# BRD1 (Bromodomain-containing protein 1), Homo sapiens (entries 1 to 168 of 337)

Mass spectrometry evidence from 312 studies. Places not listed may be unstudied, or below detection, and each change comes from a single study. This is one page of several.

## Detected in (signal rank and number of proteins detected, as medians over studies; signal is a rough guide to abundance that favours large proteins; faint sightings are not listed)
  D283 Med cells: #750 of 9600 (1 study)
  germinal vesicle oocytes: #1200 of 6000 (1 study)
  cervical squamous cell carcinoma cells: #1300 of 6300 (1 study)
  OCI-Ly1 cells: #1700 of 7900 (1 study)
  iPSC-derived neural cells: #1800 of 8300 (1 study)
  MAST109 cells: #1900 of 8700 (1 study)
  IMR-90 cells: #1800 of 7500 (1 study)
  2-cell embryo: #1700 of 6100 (1 study)
  Burkitt lymphoma tumor: #1500 of 4900 (1 study)
  TEX cells: #1800 of 6800 (1 study)
  Mast97 cells: #2100 of 8700 (1 study)
  NCI-H660 cells: #2400 of 9500 (1 study)
  KCNR cells: #2400 of 8700 (1 study)
  RC-K8 cells: #2200 of 7800 (1 study)
  Flp-In T-REx 293 cells: #2300 of 8300 (1 study)
  Merkel cell carcinoma xenograft tumor (Homo sapiens with Mus musculus): #2700 of 11000 (1 study)
  medulloblastoma tumor: #2400 of 8300 (1 study)
  blastocyst: #2000 of 5800 (1 study)
  NCI-H929 cells: #2600 of 8500 (1 study)
  KM12 cells: #2400 of 6700 (1 study)
  SEM cells: #2600 of 8100 (1 study)
  CHP-212 cells: #1300 of 1900 (1 study)
  Ishikawa cells: #2400 of 6800 (1 study)
  induced neurons: #2500 of 7600 (3 studies, 2500 to 3800)
  PEO1 cells: #2300 of 6300 (1 study)
  BT-474 cells: #2600 of 7700 (2 studies, 2300 to 2900)
  OV231 cells: #2500 of 7200 (1 study)
  T-ALL cells: #2600 of 7500 (1 study)
  KBM-7 cells: #2700 of 7500 (1 study)
  iPSC-derived neuronal cells: #2700 of 7600 (1 study)
  neural progenitor cells: #2700 of 7300 (3 studies, 2000 to 3100)
  embryonic stem cells: #2800 of 8000 (4 studies, 2300 to 3300)
  COR-L24 cells: #2900 of 8500 (1 study)
  cancer cell lines: #2700 of 7300 (1 study)
  HL-60 cells: #2400 of 5700 (3 studies, 1600 to 3800)
  TT cells: #2900 of 8100 (1 study)
  skin tumor: #2600 of 6500 (1 study)
  ventricular zone: #1700 of 2600 (1 study)
  proximal tubular epithelial cells: #2600 of 6400 (1 study)
  MEL202 R625G-DEG cells: #2900 of 7900 (1 study)
  SH-SY5Y cells: #3000 of 8000 (10 studies, middle half 2900 to 3900)
  iPSC-derived neurons: #2900 of 7500 (4 studies, 2300 to 4900)
  MelJuSo cells: #2800 of 6700 (1 study)
  22Rv1 cells: #3000 of 7300 (1 study)
  brain organoids (Homo sapiens with Oropouche virus): #2500 of 5200 (1 study)
  EGI-1 cells: #2700 of 5800 (1 study)
  Huh7 cells (Homo sapiens with Severe acute respiratory syndrome coronavirus 2): #3000 of 7600 (1 study)
  cortical plate: #1800 of 2600 (1 study)
  prostate cancer cells: #3400 of 9600 (1 study)
  293T cells: #3100 of 7600 (1 study)
  MDA-MB-231-LM2 cells: #2600 of 5600 (1 study)
  LS180 cells: #3700 of 11000 (1 study)
  293T cells (Homo sapiens with Severe acute respiratory syndrome coronavirus 2): #3100 of 7600 (1 study)
  JJN-3 cells: #3300 of 8400 (1 study)
  embryoid bodies: #3100 of 7200 (1 study)
  BE(2)-C cells: #3100 of 7400 (1 study)
  iPSC-derived cardiac cells: #3000 of 6800 (1 study)
  SU.86.86 cells: #3200 of 7900 (1 study)
  Huh7 cells (Homo sapiens with MERS coronavirus): #3000 of 6900 (1 study)
  hESC-derived organoids: #3100 of 7200 (1 study)
  HEK293 Flp-In cells: #3400 of 8400 (1 study)
  Huh7 cells: #3200 of 7500 (6 studies, 2700 to 4200)
  double-positive cells: #2800 of 5800 (1 study)
  neurons: #2800 of 5800 (1 study)
  BT-20 cells: #3300 of 8100 (1 study)
  CD4+ T cells: #3300 of 7700 (2 studies, 2400 to 4100)
  MCF7 cells: #3300 of 8000 (7 studies, 2600 to 5200)
  SK-BR-3 cells: #2800 of 5600 (1 study)
  A2780 cells: #3300 of 7600 (2 studies, 2800 to 3800)
  cerebral organoids: #2900 of 6100 (2 studies, 2500 to 3400)
  Flp-In 293 cells: #3300 of 7700 (1 study)
  CD34+ hematopoietic stem/progenitor cells: #3200 of 7000 (1 study)
  stem cell-derived cerebral organoids: #2800 of 5600 (1 study)
  telencephalic organoids: #2900 of 5900 (1 study)
  MOLT-4 cells: #2900 of 5600 (2 studies, 2800 to 3000)
  NBL-S cells: #2400 of 3900 (1 study)
  MEG-01 cells: #3300 of 7300 (2 studies, 2200 to 4500)
  N/TERT-1 keratinocytes: #3200 of 6900 (1 study)
  OVCAR-3 cells: #3600 of 8700 (2 studies, 3600 to 3700)
  CaOV3 cells: #2800 of 5000 (1 study)
  kidney organoids: #2600 of 4200 (1 study)
  MM.1S cells: #3400 of 7600 (2 studies, 3400 to 3500)
  THP-1 cells: #3100 of 6100 (7 studies, 1300 to 3300)
  SK-N-BE(2) cells: #3000 of 5600 (1 study)
  1321N1 cells: #4200 of 11000 (1 study)
  HEK293T cells: #3400 of 7100 (19 studies, middle half 3000 to 3900)
  A549 cells (Homo sapiens with Influenza A virus): #3800 of 8800 (2 studies)
  T-REx-293 cells: #3800 of 8900 (1 study)
  HAP1 cells: #3500 of 7200 (8 studies, middle half 3200 to 3900)
  medulloblastoma: #3600 of 7700 (2 studies, 2400 to 4900)
  MDA-MB-468 cells: #3700 of 8200 (2 studies, 2600 to 4900)
  A375 cells: #3900 of 9000 (1 study)
  CD4+CCR6+ T cells: #2900 of 5000 (1 study)
  T24 cells: #3700 of 7700 (2 studies, 3300 to 4000)
  Jurkat cells: #3500 of 6800 (9 studies, middle half 2800 to 3900)
  NALM-6 cells: #3800 of 8100 (1 study)
  HFFF-TERT fibroblasts (Homo sapiens with Human betaherpesvirus 5): #3600 of 7000 (2 studies, 2500 to 4600)
  SK-N-BE(2) cells (Homo sapiens with Human alphaherpesvirus 3): #3200 of 5600 (1 study)
  lymphoma cell lines: #4100 of 9100 (1 study)
  T47D cells: #3200 of 5600 (1 study)
  SNU-C5 cells (Homo sapiens with Escherichia coli): #4100 of 9100 (1 study)
  pancreas: #3400 of 6200 (1 study)
  CD8+ CAR-T cells: #3500 of 6400 (1 study)
  QBI-293 cells: #3700 of 7000 (1 study)
  HEK293 cells: #3700 of 7200 (23 studies, middle half 3000 to 4000)
  MV4-11 cells: #3800 of 7400 (3 studies, 3500 to 5000)
  HCT116 cells: #3700 of 7000 (12 studies, middle half 3300 to 4500)
  induced pluripotent stem cells: #3900 of 7800 (11 studies, middle half 3200 to 4500)
  VL-17A cells: #3500 of 6100 (1 study)
  H9 embryonic stem cells: #3000 of 4600 (1 study)
  naive T cells: #3300 of 5400 (1 study)
  U2OS cells: #4000 of 7800 (4 studies, 2100 to 4500)
  SNU-C5 cells: #4000 of 8000 (1 study)
  HT-29 cells: #4100 of 8300 (4 studies, 3800 to 4600)
  PC-3 cells: #4300 of 9000 (1 study)
  fibroblasts (Homo sapiens with Human betaherpesvirus 5): #3800 of 6900 (1 study)
  SK-MEL-28 cells: #4800 of 11000 (1 study)
  ARPE-19 cells: #4200 of 8300 (1 study)
  HUVEC-CS cells: #3600 of 5900 (1 study)
  MD55A3 cells: #4100 of 7700 (1 study)
  memory T cells: #3400 of 5500 (1 study)
  trophectoderm-like cells: #4300 of 8600 (1 study)
  pancreatic cancer cells: #3600 of 5900 (2 studies, 2100 to 5000)
  SUM159PT cells: #3600 of 6000 (2 studies, 2900 to 4400)
  bone marrow plasma cells: #3700 of 5900 (1 study)
  urothelial cells: #4100 of 7500 (1 study)
  KYSE-270 cells: #4300 of 8300 (1 study)
  RS4;11 cells: #3600 of 5800 (1 study)
  Calu-3 cells: #4100 of 7400 (1 study)
  fibroblasts: #4100 of 7200 (2 studies, 3900 to 4200)
  HMy2.C1R cells: #4200 of 7700 (1 study)
  LNCaP cells: #3800 of 6300 (3 studies, 2600 to 4100)
  HT-1080 cells: #4500 of 8500 (2 studies, 4400 to 4500)
  U937 cells: #4100 of 7300 (1 study)
  IGROV1 cells: #3500 of 5200 (1 study)
  HPAC cells: #3800 of 6100 (1 study)
  TIG-3 cells: #4000 of 6700 (1 study)
  urothelial cells (Homo sapiens with BK polyomavirus): #4200 of 7500 (1 study)
  PLB-985 cells: #3800 of 5900 (1 study)
  EOL-1 cells: #3800 of 5900 (1 study)
  neural stem cells: #4500 of 8400 (2 studies, 2500 to 6600)
  ML-2 cells: #3800 of 5800 (1 study)
  MCF10A cells: #3900 of 6300 (3 studies, 3000 to 4700)
  OPM-2 cells: #4500 of 8100 (1 study)
  Hs 578T cells: #3800 of 5800 (1 study)
  HepG2 cells: #4500 of 8200 (6 studies, 4200 to 5600)
  Huh7 cells (Homo sapiens with SARS coronavirus): #4000 of 6500 (1 study)
  T cells: #3700 of 5400 (1 study)
  Calu-3 cells (Homo sapiens with Severe acute respiratory syndrome coronavirus 2): #4400 of 7400 (1 study)
  Caco-2 cells: #4400 of 7400 (1 study)
  OCI-AML3 cells: #4000 of 6000 (1 study)
  Caco-2 cells (Homo sapiens with Severe acute respiratory syndrome coronavirus 2): #4400 of 7400 (1 study)
  iPSC-derived macrophages: #4900 of 9100 (1 study)
  NB4 cells: #4000 of 6000 (1 study)
  peripheral blood leukemia cells: #3900 of 5600 (2 studies, 3800 to 3900)
  renal proximal tubular epithelial cells (Homo sapiens with BK polyomavirus): #4500 of 7500 (1 study)
  SW620 cells: #4400 of 7200 (2 studies, 4100 to 4700)
  HaCaT cells (Homo sapiens with Human alphaherpesvirus 1): #4300 of 6600 (1 study)
  renal proximal tubular epithelial cells: #4600 of 7500 (1 study)
  HFFF-TERT fibroblasts (Homo sapiens with human cytomegalovirus): #4500 of 7300 (1 study)
  THP-1 macrophages (Homo sapiens with Vaccinia virus): #4500 of 7200 (1 study)
  colorectal cancer organoids: #4200 of 6200 (1 study)
  MIA PaCa-2 cells: #4700 of 7800 (2 studies, 4400 to 4900)
  Kasumi-1 cells: #4100 of 5900 (1 study)
  iPSC-derived midbrain progenitor cells: #4400 of 6700 (1 study)
  iPSC-derived dopaminergic neurons: #5000 of 8800 (1 study)
  LP-1 cells: #4800 of 8100 (1 study)
  RKO cells: #4600 of 7300 (1 study)